# Proteins in untreated caspase-3/caspase-7 double-knockout human HCT116 colon carcinoma cells [1-377 of 5280]

HCT116 is a human colorectal carcinoma line. Here both executioner caspases, caspase-3 and caspase-7, were disrupted by CRISPR/Cas9, and the cells carry a Venus-based reporter that fluoresces once cleaved by caspase-3-like activity. Cells were grown with heavy-isotope arginine and lysine and left untreated to serve as the reference in a gel-slice SILAC study of protein cleavage after cisplatin. Cells were lysed in hot SDS buffer, and the soluble extract was kept after centrifugation to remove nuclei and debris.

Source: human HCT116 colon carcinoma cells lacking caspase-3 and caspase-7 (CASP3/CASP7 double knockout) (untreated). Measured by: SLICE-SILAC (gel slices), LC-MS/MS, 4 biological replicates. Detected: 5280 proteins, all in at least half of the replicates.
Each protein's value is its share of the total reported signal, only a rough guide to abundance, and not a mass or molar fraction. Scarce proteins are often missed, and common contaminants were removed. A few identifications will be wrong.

| Gene name | Description | Share (%) | Found in |
| --- | --- | --- | --- |
| HSP90AB1 | Heat shock protein HSP 90-beta | 3.4 | 4/4 |
| KRT8 | Keratin, type II cytoskeletal 8 | 2.6 | 4/4 |
| ACTG1 | Actin, cytoplasmic 2 | 2.3 | 4/4 |
| KRT18 | Keratin, type I cytoskeletal 18 | 2 | 4/4 |
| EEF1A1/EEF1A1P5 | Elongation factor 1-alpha 1 | 1.9 | 3/4 |
| ANXA2/ANXA2P2 | Annexin A2 | 1.4 | 4/4 |
| HSP90AA1 | Heat shock protein HSP 90-alpha | 1.4 | 4/4 |
| PKM | Pyruvate kinase PKM | 1.3 | 4/4 |
| HSPA8 | Heat shock cognate 71 kDa protein | 1.2 | 4/4 |
| FASN | Fatty acid synthase | 1.2 | 4/4 |
| KRT19 | Keratin, type I cytoskeletal 19 | 1.2 | 4/4 |
| ENO1 | Alpha-enolase | 1.2 | 4/4 |
| HSPD1 | 60 kDa heat shock protein, mitochondrial | 1.1 | 4/4 |
| GAPDH | Glyceraldehyde-3-phosphate dehydrogenase | 1 | 4/4 |
| TUBB4B | Tubulin beta-4B chain | 0.94 | 4/4 |
| H4C1 | Histone H4 | 0.94 | 4/4 |
| EEF2 | Elongation factor 2 | 0.82 | 4/4 |
| EZR | Ezrin | 0.75 | 4/4 |
| PRDX1 | Peroxiredoxin-1 | 0.66 | 4/4 |
| NCL | Nucleolin | 0.61 | 4/4 |
| HSPA5 | Endoplasmic reticulum chaperone BiP | 0.59 | 4/4 |
| TUBA1B | Tubulin alpha-1B chain | 0.59 | 4/4 |
| PPIA | Peptidyl-prolyl cis-trans isomerase A | 0.56 | 4/4 |
| TPI1 | Triosephosphate isomerase | 0.54 | 4/4 |
| LDHB | L-lactate dehydrogenase B chain | 0.54 | 4/4 |
| HNRNPA2B1 | Heterogeneous nuclear ribonucleoproteins A2/B1 | 0.52 | 4/4 |
| PLEC | Plectin | 0.52 | 4/4 |
| YWHAZ | 14-3-3 protein zeta/delta | 0.5 | 4/4 |
| H2AZ2/H2AZ1 | Histone H2A.V | 0.49 | 4/4 |
| HSPA1B/HSPA1A | Heat shock 70 kDa protein 1B | 0.47 | 4/4 |
| MYH9 | Myosin-9 | 0.46 | 4/4 |
| LMNA | Prelamin-A/C | 0.46 | 4/4 |
| CLTC | Clathrin heavy chain 1 | 0.45 | 4/4 |
| H3C15 | Histone H3.2 | 0.44 | 3/4 |
| CFL1 | Cofilin-1 | 0.44 | 4/4 |
| LDHA | L-lactate dehydrogenase A chain | 0.43 | 4/4 |
| YWHAE | 14-3-3 protein epsilon | 0.42 | 4/4 |
| ALDOA | Fructose-bisphosphate aldolase A | 0.41 | 4/4 |
| HNRNPK | Heterogeneous nuclear ribonucleoprotein K | 0.41 | 4/4 |
| P4HB | Protein disulfide-isomerase | 0.4 | 4/4 |
| NPM1 | Nucleophosmin | 0.38 | 4/4 |
| ACTN4 | Alpha-actinin-4 | 0.38 | 4/4 |
| HNRNPA1/HNRNPA1L2 | Heterogeneous nuclear ribonucleoprotein A1 | 0.36 | 4/4 |
| CCT4 | T-complex protein 1 subunit delta | 0.35 | 4/4 |
| FLNA | Filamin-A | 0.35 | 4/4 |
| PDIA3 | Protein disulfide-isomerase A3 | 0.34 | 4/4 |
| XRCC6 | X-ray repair cross-complementing protein 6 | 0.34 | 4/4 |
| TKT | Transketolase | 0.33 | 4/4 |
| HSP90B1 | Endoplasmin | 0.33 | 4/4 |
| ATP5F1B | ATP synthase F(1) complex subunit beta, mitochondrial | 0.33 | 4/4 |
| CCT8 | T-complex protein 1 subunit theta | 0.33 | 4/4 |
| TUBB | Tubulin beta chain | 0.32 | 4/4 |
| FLNB | Filamin-B | 0.32 | 4/4 |
| CCT2 | T-complex protein 1 subunit beta | 0.32 | 4/4 |
| HSPA9 | Stress-70 protein, mitochondrial | 0.31 | 4/4 |
| PFN1 | Profilin-1 | 0.3 | 4/4 |
| ATP5F1A | ATP synthase F(1) complex subunit alpha, mitochondrial | 0.3 | 4/4 |
| PRKDC | DNA-dependent protein kinase catalytic subunit | 0.28 | 4/4 |
| HSPB1 | Heat shock protein beta-1 | 0.28 | 4/4 |
| CKB | Creatine kinase B-type | 0.27 | 4/4 |
| RAN | GTP-binding nuclear protein Ran | 0.27 | 4/4 |
| HNRNPU | Heterogeneous nuclear ribonucleoprotein U | 0.27 | 4/4 |
| HSPE1 | 10 kDa heat shock protein, mitochondrial | 0.27 | 4/4 |
| EEF1G | Elongation factor 1-gamma | 0.26 | 4/4 |
| CCT3 | T-complex protein 1 subunit gamma | 0.25 | 4/4 |
| CCT6A | T-complex protein 1 subunit zeta | 0.25 | 4/4 |
| ANXA1 | Annexin A1 | 0.25 | 4/4 |
| CCT5 | T-complex protein 1 subunit epsilon | 0.25 | 4/4 |
| H3-7 | Histone H3-7 | 0.23 | 4/4 |
| CCT7 | T-complex protein 1 subunit eta | 0.23 | 4/4 |
| RPS27A | Ubiquitin-ribosomal protein eS31 fusion protein | 0.23 | 4/4 |
| PGK1 | Phosphoglycerate kinase 1 | 0.22 | 4/4 |
| LRPPRC | Leucine-rich PPR motif-containing protein, mitochondrial | 0.22 | 4/4 |
| EIF4A1 | Eukaryotic initiation factor 4A-I | 0.22 | 4/4 |
| RACK1 | Small ribosomal subunit protein RACK1 | 0.22 | 4/4 |
| XRCC5 | X-ray repair cross-complementing protein 5 | 0.22 | 4/4 |
| TARS1 | Threonine--tRNA ligase 1, cytoplasmic | 0.22 | 4/4 |
| FKBP4 | Peptidyl-prolyl cis-trans isomerase FKBP4 | 0.22 | 4/4 |
| TCP1 | T-complex protein 1 subunit alpha | 0.22 | 4/4 |
| RPS3 | Small ribosomal subunit protein uS3 | 0.21 | 4/4 |
| HSPH1 | Heat shock protein 105 kDa | 0.21 | 4/4 |
| PDIA4 | Protein disulfide-isomerase A4 | 0.19 | 4/4 |
| CANX | Calnexin | 0.19 | 4/4 |
| MDH2 | Malate dehydrogenase, mitochondrial | 0.19 | 4/4 |
| SET/SETSIP | Protein SET | 0.19 | 4/4 |
| HNRNPH1 | Heterogeneous nuclear ribonucleoprotein H | 0.19 | 4/4 |
| HNRNPC | Heterogeneous nuclear ribonucleoprotein C | 0.19 | 4/4 |
| SYNCRIP | Heterogeneous nuclear ribonucleoprotein Q | 0.19 | 4/4 |
| CALR | Calreticulin | 0.18 | 4/4 |
| H1-2 | Histone H1.2 | 0.18 | 4/4 |
| NME2 | Nucleoside diphosphate kinase B | 0.18 | 4/4 |
| RPLP0/RPLP0P6 | Large ribosomal subunit protein uL10 | 0.18 | 4/4 |
| DDX5 | Probable ATP-dependent RNA helicase DDX5 | 0.18 | 4/4 |
| DHX9 | ATP-dependent RNA helicase A | 0.18 | 4/4 |
| KPNB1 | Importin subunit beta-1 | 0.17 | 4/4 |
| GSTP1 | Glutathione S-transferase P | 0.17 | 4/4 |
| RPL4 | Large ribosomal subunit protein uL4 | 0.17 | 4/4 |
| AHCY | Adenosylhomocysteinase | 0.17 | 4/4 |
| HSPA4 | Heat shock 70 kDa protein 4 | 0.16 | 4/4 |
| RPS9 | Small ribosomal subunit protein uS4 | 0.16 | 4/4 |
| HSPA6/HSPA7 | Heat shock 70 kDa protein 6 | 0.16 | 4/4 |
| RPSA | Small ribosomal subunit protein uS2 | 0.16 | 4/4 |
| HNRNPM | Heterogeneous nuclear ribonucleoprotein M | 0.16 | 4/4 |
| PABPC1 | Polyadenylate-binding protein 1 | 0.15 | 4/4 |
| PAICS | Bifunctional phosphoribosylaminoimidazole carboxylase/phosphoribosylaminoimidazole succinocarboxamide synthetase | 0.15 | 4/4 |
| RPS18 | Small ribosomal subunit protein uS13 | 0.15 | 4/4 |
| ALDH1A3 | Retinaldehyde dehydrogenase 3 | 0.15 | 4/4 |
| EIF5A/EIF5AL1 | Eukaryotic translation initiation factor 5A-1 | 0.15 | 4/4 |
| RPL7 | Large ribosomal subunit protein uL30 | 0.15 | 4/4 |
| RPS8 | Small ribosomal subunit protein eS8 | 0.15 | 4/4 |
| VCP | Transitional endoplasmic reticulum ATPase | 0.14 | 4/4 |
| DYNC1H1 | Cytoplasmic dynein 1 heavy chain 1 | 0.14 | 4/4 |
| ACTA1/ACTC1/ACTG2/… | Actin, alpha skeletal muscle | 0.14 | 3/4 |
| PRDX6 | Peroxiredoxin-6 | 0.14 | 4/4 |
| STIP1 | Stress-induced-phosphoprotein 1 | 0.14 | 4/4 |
| ANXA3 | Annexin A3 | 0.14 | 4/4 |
| HNRNPA3 | Heterogeneous nuclear ribonucleoprotein A3 | 0.14 | 4/4 |
| HNRNPD | Heterogeneous nuclear ribonucleoprotein D0 | 0.14 | 4/4 |
| RPL7A | Large ribosomal subunit protein eL8 | 0.14 | 4/4 |
| RPL6 | Large ribosomal subunit protein eL6 | 0.14 | 4/4 |
| IQGAP1 | Ras GTPase-activating-like protein IQGAP1 | 0.14 | 4/4 |
| PRDX3 | Thioredoxin-dependent peroxide reductase, mitochondrial | 0.13 | 4/4 |
| GPI | Glucose-6-phosphate isomerase | 0.13 | 4/4 |
| TUFM | Elongation factor Tu, mitochondrial | 0.13 | 4/4 |
| HYOU1 | Hypoxia up-regulated protein 1 | 0.13 | 4/4 |
| PHB2 | Prohibitin-2 | 0.13 | 4/4 |
| ACLY | ATP-citrate synthase | 0.13 | 4/4 |
| YWHAQ | 14-3-3 protein theta | 0.13 | 4/4 |
| RPS4X | Small ribosomal subunit protein eS4, X isoform | 0.13 | 4/4 |
| RPS11 | Small ribosomal subunit protein uS17 | 0.12 | 4/4 |
| PHB1 | Prohibitin 1 | 0.12 | 4/4 |
| PA2G4 | Proliferation-associated protein 2G4 | 0.12 | 4/4 |
| RPS10 | Small ribosomal subunit protein eS10 | 0.12 | 4/4 |
| DDX39B | Spliceosome RNA helicase DDX39B | 0.12 | 4/4 |
| GANAB | Neutral alpha-glucosidase AB | 0.12 | 4/4 |
| PTBP1 | Polypyrimidine tract-binding protein 1 | 0.12 | 4/4 |
| CSE1L | Exportin-2 | 0.12 | 4/4 |
| RPS3A | Small ribosomal subunit protein eS1 | 0.12 | 4/4 |
| EIF3A | Eukaryotic translation initiation factor 3 subunit A | 0.12 | 4/4 |
| ANXA5 | Annexin A5 | 0.11 | 4/4 |
| MYL6 | Myosin light polypeptide 6 | 0.11 | 4/4 |
| ILF3 | Interleukin enhancer-binding factor 3 | 0.11 | 4/4 |
| VDAC2 | Non-selective voltage-gated ion channel VDAC2 | 0.11 | 4/4 |
| PTMA | Prothymosin alpha | 0.11 | 4/4 |
| UBA1 | Ubiquitin-like modifier-activating enzyme 1 | 0.11 | 4/4 |
| RPS25 | Small ribosomal subunit protein eS25 | 0.11 | 4/4 |
| PRMT1 | Protein arginine N-methyltransferase 1 | 0.11 | 4/4 |
| RPS2 | Small ribosomal subunit protein uS5 | 0.11 | 4/4 |
| RPL10A | Large ribosomal subunit protein uL1 | 0.11 | 4/4 |
| RPS5 | Small ribosomal subunit protein uS7 | 0.11 | 4/4 |
| EEF1D | Elongation factor 1-delta | 0.11 | 4/4 |
| FSCN1 | Fascin | 0.11 | 4/4 |
| PRDX2 | Peroxiredoxin-2 | 0.11 | 4/4 |
| PPIB | Peptidyl-prolyl cis-trans isomerase B | 0.11 | 4/4 |
| PGAM1 | Phosphoglycerate mutase 1 | 0.11 | 4/4 |
| SFPQ | Splicing factor, proline- and glutamine-rich | 0.11 | 4/4 |
| RPL23A | Large ribosomal subunit protein uL23 | 0.1 | 4/4 |
| PARP1 | Poly [ADP-ribose] polymerase 1 | 0.1 | 4/4 |
| RPS7 | Small ribosomal subunit protein eS7 | 0.1 | 4/4 |
| GDI2 | Rab GDP dissociation inhibitor beta | 0.1 | 4/4 |
| PCNA | Proliferating cell nuclear antigen | 0.1 | 4/4 |
| VDAC1 | Non-selective voltage-gated ion channel VDAC1 | 0.1 | 4/4 |
| CLIC1 | Chloride intracellular channel protein 1 | 0.1 | 4/4 |
| RPL8 | Large ribosomal subunit protein uL2 | 0.1 | 4/4 |
| POTEE/POTEF | POTE ankyrin domain family member E | 0.1 | 4/4 |
| RPS19 | Small ribosomal subunit protein eS19 | 0.1 | 4/4 |
| SHMT2 | Serine hydroxymethyltransferase, mitochondrial | 0.1 | 4/4 |
| LMNB1 | Lamin-B1 | 0.099 | 4/4 |
| RPS16 | Small ribosomal subunit protein uS9 | 0.098 | 4/4 |
| RPS13 | Small ribosomal subunit protein uS15 | 0.098 | 4/4 |
| IMPDH2 | Inosine-5'-monophosphate dehydrogenase 2 | 0.097 | 4/4 |
| RPL18 | Large ribosomal subunit protein eL18 | 0.097 | 4/4 |
| RPL12 | Large ribosomal subunit protein uL11 | 0.096 | 4/4 |
| RPL27 | Large ribosomal subunit protein eL27 | 0.096 | 4/4 |
| RPN1 | Dolichyl-diphosphooligosaccharide--protein glycosyltransferase subunit 1 | 0.095 | 4/4 |
| RPL11 | Large ribosomal subunit protein uL5 | 0.095 | 4/4 |
| PPP2R1A | Serine/threonine-protein phosphatase 2A 65 kDa regulatory subunit A alpha isoform | 0.095 | 4/4 |
| CROCC | Rootletin | 0.094 | 4/4 |
| RPL30 | Large ribosomal subunit protein eL30 | 0.093 | 4/4 |
| NPEPPS | Puromycin-sensitive aminopeptidase | 0.093 | 4/4 |
| IARS1 | Isoleucine--tRNA ligase, cytoplasmic | 0.093 | 4/4 |
| RPL13A | Large ribosomal subunit protein uL13 | 0.093 | 4/4 |
| SNRNP200 | U5 small nuclear ribonucleoprotein 200 kDa helicase | 0.093 | 4/4 |
| GCN1 | Stalled ribosome sensor GCN1 | 0.093 | 4/4 |
| HSP90AB2P | Putative heat shock protein HSP 90-beta 2 | 0.092 | 4/4 |
| PEBP1 | Phosphatidylethanolamine-binding protein 1 | 0.092 | 4/4 |
| MIF | Macrophage migration inhibitory factor | 0.092 | 4/4 |
| RPLP2 | Large ribosomal subunit protein P2 | 0.091 | 4/4 |
| G3BP1 | Ras GTPase-activating protein-binding protein 1 | 0.09 | 4/4 |
| DDX3X/DDX3Y | ATP-dependent RNA helicase DDX3X | 0.09 | 4/4 |
| SERBP1 | SERPINE1 mRNA-binding protein 1 | 0.09 | 4/4 |
| RPL3 | Large ribosomal subunit protein uL3 | 0.089 | 4/4 |
| SFN | 14-3-3 protein sigma | 0.088 | 4/4 |
| ILF2 | Interleukin enhancer-binding factor 2 | 0.088 | 4/4 |
| DDX21 | Nucleolar RNA helicase 2 | 0.087 | 4/4 |
| ANXA6 | Annexin A6 | 0.086 | 4/4 |
| EPRS1 | Bifunctional glutamate/proline--tRNA ligase | 0.085 | 4/4 |
| CAP1 | Adenylyl cyclase-associated protein 1 | 0.084 | 4/4 |
| RPL23 | Large ribosomal subunit protein uL14 | 0.084 | 4/4 |
| LMNB2 | Lamin-B2 | 0.083 | 4/4 |
| MDH1 | Malate dehydrogenase, cytoplasmic | 0.083 | 4/4 |
| ST13/ST13P4/ST13P5 | Hsc70-interacting protein | 0.083 | 4/4 |
| CAPN1 | Calpain-1 catalytic subunit | 0.082 | 4/4 |
| PRPF8 | Pre-mRNA-processing-splicing factor 8 | 0.081 | 4/4 |
| TRIM28 | Transcription intermediary factor 1-beta | 0.081 | 4/4 |
| RUVBL1 | RuvB-like 1 | 0.081 | 4/4 |
| NONO | Non-POU domain-containing octamer-binding protein | 0.081 | 4/4 |
| PGD | 6-phosphogluconate dehydrogenase, decarboxylating | 0.08 | 4/4 |
| MTHFD1 | C-1-tetrahydrofolate synthase, cytoplasmic | 0.08 | 4/4 |
| CALM3/CALM2/CALM1 | Calmodulin-3 | 0.079 | 4/4 |
| RPS12 | Small ribosomal subunit protein eS12 | 0.079 | 4/4 |
| MATR3 | Matrin-3 | 0.079 | 4/4 |
| SRSF1 | Serine/arginine-rich splicing factor 1 | 0.079 | 4/4 |
| PFKP | ATP-dependent 6-phosphofructokinase, platelet type | 0.079 | 4/4 |
| IPO5 | Importin-5 | 0.079 | 4/4 |
| RPL28 | Large ribosomal subunit protein eL28 | 0.078 | 4/4 |
| LRRC59 | Leucine-rich repeat-containing protein 59 | 0.078 | 4/4 |
| PHGDH | D-3-phosphoglycerate dehydrogenase | 0.078 | 4/4 |
| GART | Trifunctional purine biosynthetic protein adenosine-3 | 0.078 | 4/4 |
| RPL35 | Large ribosomal subunit protein uL29 | 0.077 | 4/4 |
| HNRNPL | Heterogeneous nuclear ribonucleoprotein L | 0.077 | 4/4 |
| EIF2S3/EIF2S3B | Eukaryotic translation initiation factor 2 subunit 3 | 0.077 | 4/4 |
| PPP1CA | Serine/threonine-protein phosphatase PP1-alpha catalytic subunit | 0.076 | 4/4 |
| PCBP1 | Poly(rC)-binding protein 1 | 0.076 | 4/4 |
| GARS1 | Glycine--tRNA ligase | 0.076 | 4/4 |
| PTGES3 | Prostaglandin E synthase 3 | 0.075 | 4/4 |
| H2AC20/H2AC18/H2AC14/… | Histone H2A type 2-C | 0.075 | 3/4 |
| RPS14 | Small ribosomal subunit protein uS11 | 0.075 | 4/4 |
| SLC25A5 | ADP/ATP translocase 2 | 0.075 | 4/4 |
| VARS1 | Valine--tRNA ligase | 0.075 | 4/4 |
| COPA | Coatomer subunit alpha | 0.074 | 4/4 |
| XPO1 | Exportin-1 | 0.074 | 4/4 |
| EIF3B | Eukaryotic translation initiation factor 3 subunit B | 0.074 | 4/4 |
| MCM7 | DNA replication licensing factor MCM7 | 0.074 | 4/4 |
| C1QBP | Complement component 1 Q subcomponent-binding protein, mitochondrial | 0.073 | 4/4 |
| TLN1 | Talin-1 | 0.073 | 4/4 |
| EIF4G1 | Eukaryotic translation initiation factor 4 gamma 1 | 0.073 | 4/4 |
| TOP1 | DNA topoisomerase 1 | 0.073 | 4/4 |
| CAND1 | Cullin-associated NEDD8-dissociated protein 1 | 0.073 | 4/4 |
| IDH1 | Isocitrate dehydrogenase [NADP] cytoplasmic | 0.073 | 4/4 |
| EIF3L | Eukaryotic translation initiation factor 3 subunit L | 0.072 | 4/4 |
| SPTBN1 | Spectrin beta chain, non-erythrocytic 1 | 0.072 | 4/4 |
| VCL | Vinculin | 0.072 | 4/4 |
| RPS15A | Small ribosomal subunit protein uS8 | 0.072 | 4/4 |
| SPTAN1 | Spectrin alpha chain, non-erythrocytic 1 | 0.071 | 4/4 |
| SERPINH1 | Serpin H1 | 0.071 | 4/4 |
| MCM3 | DNA replication licensing factor MCM3 | 0.07 | 4/4 |
| YBX3 | Y-box-binding protein 3 | 0.07 | 4/4 |
| PDIA6 | Protein disulfide-isomerase A6 | 0.07 | 4/4 |
| OAT | Ornithine aminotransferase, mitochondrial | 0.07 | 4/4 |
| TRAP1 | Heat shock protein 75 kDa, mitochondrial | 0.07 | 4/4 |
| SSRP1 | FACT complex subunit SSRP1 | 0.07 | 4/4 |
| DHX15 | ATP-dependent RNA helicase DHX15 | 0.069 | 4/4 |
| SF3B1 | Splicing factor 3B subunit 1 | 0.069 | 4/4 |
| SOD1 | Superoxide dismutase [Cu-Zn] | 0.069 | 4/4 |
| KHSRP | Far upstream element-binding protein 2 | 0.069 | 4/4 |
| RUVBL2 | RuvB-like 2 | 0.069 | 4/4 |
| SND1 | Staphylococcal nuclease domain-containing protein 1 | 0.069 | 4/4 |
| RPS6 | Small ribosomal subunit protein eS6 | 0.068 | 4/4 |
| RAB11B/RAB11A | Ras-related protein Rab-11B | 0.068 | 4/4 |
| RPLP1 | Large ribosomal subunit protein P1 | 0.068 | 4/4 |
| DDB1 | DNA damage-binding protein 1 | 0.068 | 4/4 |
| LGALS1 | Galectin-1 | 0.067 | 4/4 |
| RPS17 | Small ribosomal subunit protein eS17 | 0.067 | 4/4 |
| RARS1 | Arginine--tRNA ligase, cytoplasmic | 0.067 | 4/4 |
| YWHAB | 14-3-3 protein beta/alpha | 0.066 | 4/4 |
| RPL26 | Large ribosomal subunit protein uL24 | 0.066 | 4/4 |
| ACTN1 | Alpha-actinin-1 | 0.066 | 4/4 |
| YARS1 | Tyrosine--tRNA ligase, cytoplasmic | 0.065 | 4/4 |
| RPL27A | Large ribosomal subunit protein uL15 | 0.065 | 4/4 |
| ANP32A | Acidic leucine-rich nuclear phosphoprotein 32 family member A | 0.065 | 4/4 |
| OLA1 | Obg-like ATPase 1 | 0.064 | 4/4 |
| EIF4A3 | Eukaryotic initiation factor 4A-III | 0.064 | 4/4 |
| PARK7 | Parkinson disease protein 7 | 0.064 | 4/4 |
| APEX1 | DNA repair nuclease/redox regulator APEX1 | 0.064 | 4/4 |
| GOT2 | Aspartate aminotransferase, mitochondrial | 0.064 | 4/4 |
| WDR1 | WD repeat-containing protein 1 | 0.063 | 4/4 |
| SLC3A2 | Amino acid transporter heavy chain SLC3A2 | 0.063 | 4/4 |
| ARF4 | ADP-ribosylation factor 4 | 0.062 | 4/4 |
| HNRNPR | Heterogeneous nuclear ribonucleoprotein R | 0.062 | 4/4 |
| RPL15 | Large ribosomal subunit protein eL15 | 0.062 | 4/4 |
| NACA | Nascent polypeptide-associated complex subunit alpha | 0.062 | 4/4 |
| HMGB1/HMGB1P1 | High mobility group protein B1 | 0.062 | 4/4 |
| MAP4 | Microtubule-associated protein 4 | 0.062 | 4/4 |
| EIF3E | Eukaryotic translation initiation factor 3 subunit E | 0.061 | 4/4 |
| RBBP4 | Histone-binding protein RBBP4 | 0.061 | 4/4 |
| SUPT16H | FACT complex subunit SPT16 | 0.061 | 4/4 |
| EEF1A2 | Elongation factor 1-alpha 2 | 0.061 | 4/4 |
| TFRC | Transferrin receptor protein 1 | 0.06 | 4/4 |
| PCBP2 | Poly(rC)-binding protein 2 | 0.06 | 4/4 |
| VPS35 | Vacuolar protein sorting-associated protein 35 | 0.06 | 4/4 |
| PSMD11 | 26S proteasome non-ATPase regulatory subunit 11 | 0.059 | 4/4 |
| RPL5 | Large ribosomal subunit protein uL18 | 0.059 | 4/4 |
| AHNAK | Neuroblast differentiation-associated protein AHNAK | 0.059 | 4/4 |
| KIF5B | Kinesin-1 heavy chain | 0.059 | 4/4 |
| SNRPD3 | Small nuclear ribonucleoprotein Sm D3 | 0.059 | 4/4 |
| G6PD | Glucose-6-phosphate 1-dehydrogenase | 0.059 | 4/4 |
| FABP5 | Fatty acid-binding protein 5 | 0.059 | 4/4 |
| AARS1 | Alanine--tRNA ligase, cytoplasmic | 0.058 | 4/4 |
| EFTUD2 | 116 kDa U5 small nuclear ribonucleoprotein component | 0.058 | 4/4 |
| PSAT1 | Phosphoserine aminotransferase | 0.058 | 4/4 |
| TXN | Thioredoxin | 0.058 | 4/4 |
| RAB1A | Ras-related protein Rab-1A | 0.057 | 4/4 |
| TPM4 | Tropomyosin alpha-4 chain | 0.057 | 4/4 |
| GOT1 | Aspartate aminotransferase, cytoplasmic | 0.057 | 4/4 |
| RCC2 | Protein RCC2 | 0.057 | 4/4 |
| PSMD2 | 26S proteasome non-ATPase regulatory subunit 2 | 0.057 | 4/4 |
| RPN2 | Dolichyl-diphosphooligosaccharide--protein glycosyltransferase subunit 2 | 0.056 | 4/4 |
| SNRPD2 | Small nuclear ribonucleoprotein Sm D2 | 0.056 | 4/4 |
| CTNNA1 | Catenin alpha-1 | 0.056 | 4/4 |
| STRAP | Serine-threonine kinase receptor-associated protein | 0.056 | 4/4 |
| DBN1 | Drebrin | 0.056 | 4/4 |
| USP5 | Ubiquitin carboxyl-terminal hydrolase 5 | 0.056 | 4/4 |
| RPS20 | Small ribosomal subunit protein uS10 | 0.055 | 4/4 |
| NUDC | Nuclear migration protein nudC | 0.055 | 4/4 |
| PDCD6IP | Programmed cell death 6-interacting protein | 0.055 | 4/4 |
| NARS1 | Asparagine--tRNA ligase, cytoplasmic | 0.055 | 4/4 |
| PSMA7 | Proteasome subunit alpha type-7 | 0.055 | 4/4 |
| MYL12A/MYL12B | Myosin regulatory light chain 12A | 0.054 | 4/4 |
| DPYSL2 | Dihydropyrimidinase-related protein 2 | 0.054 | 4/4 |
| RBMX | RNA-binding motif protein, X chromosome | 0.054 | 4/4 |
| PSMA5 | Proteasome subunit alpha type-5 | 0.054 | 4/4 |
| SLC25A3 | Solute carrier family 25 member 3 | 0.053 | 4/4 |
| RRBP1 | Ribosome-binding protein 1 | 0.053 | 4/4 |
| MYOF | Myoferlin | 0.053 | 4/4 |
| PRKCSH | Glucosidase 2 subunit beta | 0.053 | 4/4 |
| DARS1 | Aspartate--tRNA ligase, cytoplasmic | 0.053 | 4/4 |
| ATP1A1 | Sodium/potassium-transporting ATPase subunit alpha-1 | 0.053 | 4/4 |
| MTAP | S-methyl-5'-thioadenosine phosphorylase | 0.053 | 4/4 |
| S100A6 | Protein S100-A6 | 0.053 | 4/4 |
| ATIC | Bifunctional purine biosynthesis protein ATIC | 0.052 | 4/4 |
| CPNE3 | Copine-3 | 0.052 | 4/4 |
| SSB | Lupus La protein | 0.052 | 4/4 |
| RPL24 | Large ribosomal subunit protein eL24 | 0.052 | 4/4 |
| IMMT | MICOS complex subunit MIC60 | 0.051 | 4/4 |
| RAB7A | Ras-related protein Rab-7a | 0.051 | 4/4 |
| HADHA | Trifunctional enzyme subunit alpha, mitochondrial | 0.051 | 4/4 |
| PSMC2 | 26S proteasome regulatory subunit 7 | 0.051 | 4/4 |
| MYO1B | Unconventional myosin-Ib | 0.051 | 4/4 |
| SF3B3 | Splicing factor 3B subunit 3 | 0.05 | 4/4 |
| TXNDC5 | Thioredoxin domain-containing protein 5 | 0.05 | 4/4 |
| UQCRC1 | Cytochrome b-c1 complex subunit 1, mitochondrial | 0.05 | 4/4 |
| HSPE1-MOB4 | 10 kDa heat shock protein, mitochondrial | 0.05 | 3/4 |
| RPL13 | Large ribosomal subunit protein eL13 | 0.05 | 4/4 |
| RPL35A | Large ribosomal subunit protein eL33 | 0.05 | 4/4 |
| SUMO2 | Small ubiquitin-related modifier 2 | 0.049 | 4/4 |
| PSMD3 | 26S proteasome non-ATPase regulatory subunit 3 | 0.049 | 4/4 |
| MCM6 | DNA replication licensing factor MCM6 | 0.049 | 4/4 |
| CHORDC1 | Cysteine and histidine-rich domain-containing protein 1 | 0.049 | 4/4 |
| EIF3C/EIF3CL | Eukaryotic translation initiation factor 3 subunit C | 0.049 | 4/4 |
| DSP | Desmoplakin | 0.049 | 4/4 |
| MKI67 | Proliferation marker protein Ki-67 | 0.049 | 4/4 |
| QARS1 | Glutamine--tRNA ligase | 0.048 | 4/4 |
| PPA1 | Inorganic pyrophosphatase | 0.048 | 4/4 |
| KPNA2 | Importin subunit alpha-1 | 0.048 | 4/4 |
| CPOX | Oxygen-dependent coproporphyrinogen-III oxidase, mitochondrial | 0.048 | 4/4 |
| SRSF6 | Serine/arginine-rich splicing factor 6 | 0.048 | 4/4 |
| CAD | Multifunctional protein CAD | 0.048 | 4/4 |
| ABCE1 | ATP-binding cassette sub-family E member 1 | 0.047 | 4/4 |
| RPL19 | Large ribosomal subunit protein eL19 | 0.047 | 4/4 |
| PYGL | Glycogen phosphorylase, liver form | 0.047 | 4/4 |
| FUBP1 | Far upstream element-binding protein 1 | 0.047 | 4/4 |
| PUF60 | Poly(U)-binding-splicing factor PUF60 | 0.047 | 4/4 |
| JUP | Junction plakoglobin | 0.046 | 4/4 |
| KARS1 | Lysine--tRNA ligase | 0.046 | 4/4 |
| CNN3 | Calponin-3 | 0.046 | 4/4 |
| SUGT1 | Protein SGT1 homolog | 0.046 | 4/4 |
| FUS | RNA-binding protein FUS | 0.046 | 4/4 |
| RPL18A | Large ribosomal subunit protein eL20 | 0.046 | 4/4 |
| SUB1 | Activated RNA polymerase II transcriptional coactivator p15 | 0.046 | 4/4 |
| RPL31 | Large ribosomal subunit protein eL31 | 0.046 | 4/4 |
| RPS26/RPS26P11 | Small ribosomal subunit protein eS26 | 0.045 | 4/4 |
| TAGLN2 | Transgelin-2 | 0.045 | 4/4 |
| CSDE1 | Cold shock domain-containing protein E1 | 0.045 | 4/4 |
| SEPTIN9 | Septin-9 | 0.045 | 4/4 |
| COPB1 | Coatomer subunit beta | 0.045 | 4/4 |
| U2AF2 | Splicing factor U2AF 65 kDa subunit | 0.045 | 4/4 |

Chaperones (HSP90, HSC70, HSP60), glycolytic enzymes, actin and translation elongation factors lead the list. The simple-epithelial keratins 8, 18 and 19 rank near the top, as expected for a colorectal carcinoma line. Because the lysate was cleared by centrifugation, nuclear and insoluble material may be under-represented, although histones are still prominent.